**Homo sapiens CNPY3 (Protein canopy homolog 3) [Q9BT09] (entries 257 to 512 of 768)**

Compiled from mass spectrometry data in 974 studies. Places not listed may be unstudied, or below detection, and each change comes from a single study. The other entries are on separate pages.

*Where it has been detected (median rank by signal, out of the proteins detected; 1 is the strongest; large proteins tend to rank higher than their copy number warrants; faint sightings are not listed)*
  thyroid | rank 1300 of 2200 (1 study)
  occipital artery | rank 1700 of 4200 (1 study)
  KGN cells | rank 1700 of 4100 (1 study)
  HMC3 cells | rank 2400 of 8100 (2 studies, 2000 to 2800)
  hepatocytes | rank 1800 of 4500 (5 studies, 1500 to 2100)
  H9 embryonic stem cells | rank 1800 of 4600 (1 study)
  midbrain organoids | rank 1800 of 4400 (2 studies, 1600 to 2000)
  ARPE-19 cells | rank 2200 of 6600 (2 studies)
  synovial fibroblasts | rank 1700 of 4100 (2 studies, 920 to 2600)
  SIG-M5 cells | rank 2100 of 5800 (1 study)
  monocyte-derived dendritic cells | rank 1300 of 2100 (1 study)
  iPSC-derived myoblasts | rank 2100 of 5700 (1 study)
  metastatic pancreatic ductal adenocarcinoma tumor | rank 2300 of 7000 (1 study)
  SK-N-BE(2) cells (Homo sapiens with Human alphaherpesvirus 3) | rank 2000 of 5600 (1 study)
  stem cell-derived islets | rank 1900 of 4700 (1 study)
  mesenchymal stem cells | rank 2200 of 6300 (3 studies, 1900 to 2300)
  osteoblasts | rank 2300 of 7100 (1 study)
  Panc-1 cells | rank 2200 of 6200 (6 studies, 1300 to 2900)
  MUTZ-3 cells | rank 1800 of 4200 (1 study)
  ovarian clear cell carcinoma cells | rank 2200 of 6100 (1 study)
  Calu-3 cells (Homo sapiens with Severe acute respiratory syndrome coronavirus 2) | rank 2400 of 7400 (3 studies, 1600 to 3400)
  OPM-2 cells | rank 2500 of 8100 (1 study)
  92-1 cells | rank 1500 of 2900 (1 study)
  hepatic stellate cells | rank 2200 of 6400 (1 study)
  iPSC-derived cardiomyocytes | rank 2200 of 6400 (4 studies, 1300 to 2600)
  EBC-1 cells | rank 2000 of 5000 (2 studies, 880 to 3100)
  dental pulp stem cells | rank 1800 of 4400 (1 study)
  mesangial cells | rank 2300 of 6800 (1 study)
  OKF6/TERT1 cells | rank 1800 of 4100 (1 study)
  iPS cells | rank 1700 of 3800 (4 studies, 1300 to 3700)
  U251 cells | rank 2100 of 5400 (3 studies, 1400 to 2900)
  NT2-D1 cells | rank 2000 of 4800 (1 study)
  Huh7 cells | rank 2400 of 7500 (8 studies, middle half 1800 to 2900)
  lung | rank 2200 of 5800 (5 studies, 1900 to 3100)
  cultured adipocytes | rank 2200 of 6000 (1 study)
  dermal fibroblasts | rank 2000 of 5000 (9 studies, middle half 1600 to 2000)
  MDA-MB-231 cells | rank 2000 of 4800 (28 studies, middle half 1600 to 2600)
  HCA2 fibroblasts | rank 1300 of 2000 (1 study)
  synovial membrane | rank 2400 of 7000 (1 study)
  COR-L24 cells | rank 2600 of 8500 (1 study)
  hepatocyte spheroids | rank 1700 of 3700 (1 study)
  K562 cells | rank 2400 of 6900 (17 studies, middle half 1600 to 2900)
  memory T cells | rank 2100 of 5500 (1 study)
  HT-1080 cells | rank 2300 of 6600 (4 studies, 1600 to 2700)
  HCT116 cells | rank 2200 of 5900 (26 studies, middle half 1900 to 2900)
  HMEC-1 cells | rank 1600 of 3300 (1 study)
  liver metastasis | rank 2400 of 7000 (1 study)
  hTERT RPE-1 cells | rank 2400 of 7100 (3 studies, 1900 to 3000)
  exocrine pancreas | rank 2200 of 5800 (2 studies, 1500 to 2900)
  pluripotent stem cell-derived neurons | rank 1800 of 4100 (1 study)
  SK-N-SH cells (Homo sapiens with Severe acute respiratory syndrome coronavirus 2) | rank 2000 of 4600 (1 study)
  CD4+CCR6+ T cells | rank 2100 of 5000 (1 study)
  LNCaP cells | rank 2300 of 6400 (4 studies, 1700 to 3000)
  bone marrow mesenchymal stromal cells | rank 2200 of 5800 (1 study)
  MFM223 and MDA-MB-231 cells | rank 2400 of 6900 (1 study)
  NCI-H929 cells | rank 2700 of 8500 (1 study)
  pancreatic islets | rank 2000 of 4700 (3 studies, 1700 to 3100)
  liver | rank 2000 of 4900 (14 studies, middle half 1600 to 2900)
  P12-ICHIKAWA cells | rank 1700 of 3300 (1 study)
  Caco-2 cells (Homo sapiens with Severe acute respiratory syndrome coronavirus 2) | rank 2100 of 5100 (4 studies, 1400 to 3200)
  articular chondrocytes | rank 2500 of 7200 (1 study)
  melanoma tumor | rank 1500 of 2700 (1 study)
  GAMG cells | rank 2500 of 7000 (2 studies, 2200 to 2700)
  HPB-ALL cells | rank 1700 of 3200 (1 study)
  pelvis bone marrow | rank 2200 of 5500 (1 study)
  tumor | rank 2300 of 6200 (1 study)
  lung tumor | rank 2400 of 6600 (3 studies, 1800 to 2800)
  iPSC-derived neural cells | rank 2700 of 8300 (1 study)
  HSB-2 cells | rank 1700 of 3300 (1 study)
  DKFZ-BT40 cells | rank 2200 of 5600 (1 study)
  cultured cancer cells | rank 2700 of 8300 (1 study)
  RD cells (Homo sapiens with Enterovirus A71) | rank 1500 of 2600 (1 study)
  LNCaP AI cells | rank 2500 of 6700 (1 study)
  myotubes | rank 1800 of 3500 (2 studies, 1400 to 2200)
  pluripotent stem cells | rank 2300 of 5600 (1 study)
  gastric cancer cell lines | rank 2600 of 7500 (1 study)
  OVSAHO cells | rank 2100 of 5000 (1 study)
  RH36 cells | rank 2000 of 4300 (1 study)
  MD55A3 cells | rank 2700 of 7700 (1 study)
  Capan-2 cells | rank 2100 of 4900 (1 study)
  hippocampus | rank 2000 of 4200 (1 study)
  bone marrow mesenchymal progenitor cells | rank 1800 of 3500 (1 study)
  SK-N-BE(2) cells | rank 2500 of 6600 (2 studies, 1900 to 3100)
  breast tumor | rank 2200 of 4900 (3 studies, 1100 to 2600)
  luminal progenitor cells | rank 2400 of 5800 (1 study)
  honeycomb cyst airway | rank 1800 of 3500 (1 study)
  SK-HEP-1 cells | rank 1900 of 3600 (1 study)
  NCI-H1975 cells | rank 2800 of 7900 (1 study)
  stem cell-derived cardiomyocyte aggregates | rank 1900 of 4000 (1 study)
  NCI-H292 cells | rank 2400 of 6000 (1 study)
  NCI-H660 cells | rank 3000 of 9500 (1 study)
  cervical squamous cell carcinoma cells | rank 2500 of 6300 (1 study)
  mammary xenograft tumor (Homo sapiens with Mus musculus) | rank 2800 of 8100 (1 study)
  thyroid gland | rank 2000 of 4000 (1 study)
  DAOY cells | rank 2400 of 5900 (2 studies, 1600 to 3200)
  neuroepithelial stem cells | rank 1800 of 3200 (1 study)
  astrocytes | rank 2200 of 4800 (2 studies, 2000 to 2300)
  intestinal organoid monolayers (Homo sapiens with microbial community) | rank 2500 of 6300 (1 study)
  RMG-1 cells | rank 1600 of 2500 (1 study)
  UPMM2 cells | rank 1700 of 3000 (1 study)
  patient-derived tumoroids | rank 2600 of 6600 (1 study)
  LOUCY cells | rank 1900 of 3600 (1 study)
  colorectal adenoma | rank 2300 of 5200 (2 studies, 1800 to 2700)
  naive T cells | rank 2300 of 5400 (1 study)
  HEL92.1.7 cells | rank 2400 of 5800 (1 study)
  CD8+ CAR-T cells | rank 2500 of 6400 (1 study)
  UT-7 cells | rank 2400 of 5900 (1 study)
  enteroids | rank 2500 of 6300 (1 study)
  OCI cells | rank 1600 of 2600 (1 study)
  CCRF-CEM cells | rank 1900 of 3600 (1 study)
  endothelial colony forming cells | rank 2900 of 8300 (1 study)
  OV231 cells | rank 2700 of 7200 (1 study)
  MDA-MB-468 cells | rank 3000 of 8800 (2 studies, 2700 to 3300)
  prostate | rank 2200 of 4700 (2 studies, 1500 to 2800)
  ALL-SIL cells | rank 1800 of 3300 (1 study)
  double-positive cells | rank 2400 of 5800 (1 study)
  IGROV1 cells | rank 2300 of 5200 (1 study)
  neurons | rank 2400 of 5800 (1 study)
  SW480 cells | rank 2700 of 6900 (7 studies, 1000 to 4500)
  A2780 cells | rank 2800 of 7300 (3 studies, 2800 to 3200)
  H441 cells | rank 2800 of 7700 (2 studies, 2400 to 3300)
  fibroblasts (Homo sapiens with human cytomegalovirus) | rank 2600 of 6600 (1 study)
  LS1034 cells | rank 2900 of 7900 (1 study)
  paraganglioma | rank 1900 of 3500 (1 study)
  JHOC-5 cells | rank 2700 of 6900 (2 studies, 2200 to 3200)
  adrenal gland | rank 2600 of 6300 (3 studies, 2400 to 2900)
  aortic endothelial cells | rank 2500 of 6100 (2 studies, 1700 to 3400)
  vertebra bone marrow | rank 2400 of 5400 (1 study)
  podocytes | rank 1800 of 2900 (1 study)
  PC-3 cells | rank 2800 of 7500 (5 studies, 2400 to 4700)
  ChiPS4 cells | rank 2000 of 3900 (1 study)
  prostate cancer cells | rank 3000 of 8400 (2 studies, 2900 to 3100)
  HEK293 cells | rank 2700 of 6800 (34 studies, middle half 2300 to 3500)
  skin fibroblasts | rank 2200 of 4500 (5 studies, 910 to 2800)
  DKFZ-BT66 cells | rank 2500 of 5700 (1 study)
  HT-29 cells | rank 3000 of 8300 (4 studies, 2000 to 3600)
  HEK293 Flp-In cells | rank 3000 of 8400 (1 study)
  cardiac endothelial cells | rank 3000 of 8400 (1 study)
  T cells | rank 2100 of 4200 (6 studies, 1100 to 2300)
  RD cells | rank 2900 of 7700 (2 studies, 2000 to 3800)
  A549 cells | rank 2700 of 6700 (18 studies, middle half 2400 to 3100)
  Panc 10.05 cells | rank 2400 of 5500 (1 study)
  MIA PaCa-2 cells | rank 2600 of 6100 (8 studies, middle half 2400 to 2900)
  SK-MEL-2 cells | rank 2700 of 6600 (1 study)
  dorsolateral prefrontal cortex | rank 1800 of 2800 (1 study)
  KM12C cells | rank 2700 of 6800 (1 study)
  hematopoietic stem cells | rank 2000 of 3500 (1 study)
  HPNE cells | rank 2400 of 4900 (1 study)
  liver endothelial cells | rank 3100 of 8400 (1 study)
  CuFi-5 cells | rank 2000 of 3700 (1 study)
  glioma stem cells | rank 3100 of 8500 (2 studies, 2900 to 3300)
  A549 cells (Homo sapiens with Simian adenovirus Y25 with Severe acute respiratory syndrome coronavirus 2) | rank 2700 of 6400 (1 study)
  placenta | rank 1700 of 2500 (1 study)
  LUHMES cells | rank 2300 of 4700 (2 studies, 1900 to 2700)
  SUP-T1 cells | rank 1800 of 2700 (2 studies, 1500 to 2000)
  placenta barrier model | rank 2800 of 7000 (1 study)
  HFFF2 cells | rank 2800 of 6700 (1 study)
  OECM-1 cells | rank 2800 of 6700 (1 study)
  SKOV3-IP1 cells | rank 2700 of 6300 (1 study)
  neuroblastoma cells | rank 2100 of 3800 (1 study)
  pancreatic neuroendocrine neoplasm | rank 2800 of 7000 (1 study)
  prefrontal cortex | rank 3100 of 8500 (1 study)
  kidney | rank 1900 of 3000 (3 studies, 1200 to 2700)
  HEK293T cells | rank 2700 of 6200 (27 studies, middle half 2200 to 3700)
  melanoma | rank 2900 of 7300 (3 studies, 2200 to 3700)
  jejunal enteroids | rank 2800 of 6700 (1 study)
  HUVEC-CS cells | rank 2700 of 5900 (1 study)
  tumor pericytes | rank 2600 of 5600 (1 study)
  patient-derived glioblastoma cells | rank 2200 of 4100 (1 study)
  blood outgrowth endothelial cells | rank 3200 of 8300 (1 study)
  MOLT-16 cells | rank 2000 of 3400 (1 study)
  VCaP cells | rank 2800 of 6300 (2 studies, 2700 to 2800)
  HPAC cells | rank 2700 of 6100 (1 study)
  RKO cells | rank 2800 of 6500 (6 studies, 1900 to 4200)
  frontal cortex | rank 2200 of 4100 (3 studies, 2000 to 3100)
  tear fluid | rank 2000 of 3200 (2 studies, 1800 to 2200)
  RC-K8 cells | rank 3100 of 7800 (1 study)
  A549-ACE2 cells | rank 2700 of 6000 (2 studies)
  22Rv1 cells | rank 2500 of 5200 (5 studies, 2000 to 3300)
  imBMEP-A cells | rank 2100 of 3500 (1 study)
  LGG275 astrocytoma cells | rank 2600 of 5300 (1 study)
  ovarian carcinoma | rank 2300 of 4400 (1 study)
  heart | rank 2300 of 4200 (1 study)
  cartilage chondrocytes | rank 2000 of 3100 (1 study)
  differentiated neurons | rank 2000 of 3200 (1 study)
  SCC-25 cells | rank 2000 of 3300 (1 study)
  brain endothelial cells | rank 3300 of 8500 (1 study)
  jejunal mucosa | rank 2800 of 6400 (1 study)
  HFFF-TERT fibroblasts | rank 2900 of 6900 (2 studies, 2700 to 3200)
  A549-hACE2 cells | rank 2900 of 6700 (1 study)
  RPTEC/TERT1 cells | rank 2200 of 4000 (1 study)
  carotid atherosclerotic plaque | rank 2400 of 4400 (1 study)
  LS174T cells | rank 2800 of 6000 (1 study)
  thoracic aorta | rank 2900 of 6800 (1 study)
  colon mucosa | rank 2000 of 3000 (1 study)
  EGI-1 cells | rank 2700 of 5800 (1 study)
  HSC-6 cells | rank 2000 of 3200 (1 study)
  brain | rank 2400 of 4700 (3 studies, 1800 to 3200)
  DLD-1 cells | rank 2900 of 6400 (4 studies, 2200 to 4000)
  kidney endothelial cells | rank 3300 of 8500 (1 study)
  right atrium | rank 2600 of 5200 (2 studies, 2400 to 2800)
  lung endothelial cells | rank 3300 of 8500 (1 study)
  adipose tissue mast cells | rank 2000 of 3000 (1 study)
  endothelial cells | rank 2400 of 4300 (1 study)
  low-grade serous ovarian carcinoma cell lines | rank 2700 of 5500 (1 study)
  HFFF-TERT fibroblasts (Homo sapiens with Vaccinia virus) | rank 3000 of 6900 (2 studies, 2800 to 3200)
  A549-hACE2 cells (Homo sapiens with Severe acute respiratory syndrome coronavirus 2) | rank 3000 of 6700 (1 study)
  T47D cells | rank 2400 of 4300 (6 studies, 1700 to 2800)
  Caco-2 cells | rank 2600 of 5200 (5 studies, 1500 to 3900)
  temporal artery | rank 2400 of 4200 (1 study)
  sonicate fluid | rank 1900 of 2700 (1 study)
  HFF-1 cells (Homo sapiens with Monkeypox virus) | rank 2000 of 3000 (1 study)
  HUVEC | rank 3200 of 7500 (4 studies, 3000 to 3300)
  A549-ACE2 cells (Homo sapiens with Severe acute respiratory syndrome coronavirus 2) | rank 2800 of 6000 (2 studies, 2800 to 2900)
  glioblastoma primary cells | rank 2100 of 3200 (1 study)
  fibroblasts (Homo sapiens with Human betaherpesvirus 5) | rank 3000 of 6900 (1 study)
  HFFF2 cells (Homo sapiens with Human betaherpesvirus 5) | rank 3000 of 6800 (1 study)
  kidney tubular epithelial cells | rank 3500 of 9200 (1 study)
  BT40 cells | rank 2500 of 4600 (1 study)
  pancreas | rank 2900 of 6200 (3 studies, 2300 to 2900)
  fibroblasts | rank 3100 of 7000 (4 studies, 2200 to 4000)
  BLM cells | rank 3200 of 7700 (1 study)
  cardiac organoids | rank 2700 of 5200 (2 studies, 2200 to 3200)
  MEG-01 cells | rank 3200 of 7300 (2 studies, 1700 to 4700)
  KM12SM cells | rank 3000 of 6700 (1 study)
  left ventricle | rank 2900 of 6200 (3 studies, 2900 to 3000)
  cerebral cortex | rank 2900 of 6200 (2 studies, 2900 to 3000)
  NCI-H1650 cells | rank 2200 of 3300 (1 study)
  AC16 cells | rank 3000 of 6500 (2 studies, 2400 to 3600)
  Hs 578T cells | rank 2800 of 5600 (2 studies, 2300 to 3400)
  breast | rank 3100 of 6600 (2 studies, 2800 to 3300)
  A549 cells (Homo sapiens with Influenza A virus) | rank 3500 of 8600 (3 studies, 2600 to 5000)
  T-REx-293 cells | rank 3200 of 7100 (2 studies, 2700 to 3700)
  embryoid bodies | rank 3200 of 7200 (1 study)
  A-498 cells | rank 3300 of 7400 (1 study)
  LM2 cells | rank 3300 of 7400 (1 study)
  colon | rank 2600 of 4600 (4 studies, 1300 to 2900)
  KURAMOCHI cells | rank 2700 of 5100 (1 study)
  A431/CCKBR cells | rank 2300 of 3500 (1 study)
  CD3+ T cells | rank 2100 of 3100 (1 study)
  urinary bladder | rank 2600 of 4600 (1 study)
  LM3 cells | rank 2800 of 5300 (1 study)
  NCI-H2030 cells | rank 2900 of 5600 (2 studies, 2800 to 3000)
  KBM-7 cells | rank 3300 of 7500 (1 study)
  AC16 cells (Homo sapiens with Severe acute respiratory syndrome coronavirus 2) | rank 2500 of 4400 (1 study)
  bone marrow mesenchymal stem cells | rank 3200 of 7100 (1 study)
  diffuse intrinsic pontine glioma cells | rank 2200 of 3300 (1 study)
  SUM159PT cells | rank 2900 of 5600 (5 studies, 2600 to 3200)
  dentate gyrus | rank 2700 of 4900 (1 study)
  HPAF-II cells | rank 2700 of 4900 (1 study)
  intestinal epithelial cell monolayers | rank 2900 of 5500 (1 study)
  Ramos cells | rank 3200 of 6600 (3 studies, 1700 to 3600)
  A549-ACE2 cells (Homo sapiens with Severe acute respiratory syndrome-related coronavirus) | rank 2900 of 5700 (1 study)
  2102Ep cells | rank 2200 of 3200 (1 study)
  induced regulatory T cells | rank 2300 of 3500 (1 study)
  jejunal enterocytes | rank 3100 of 6200 (1 study)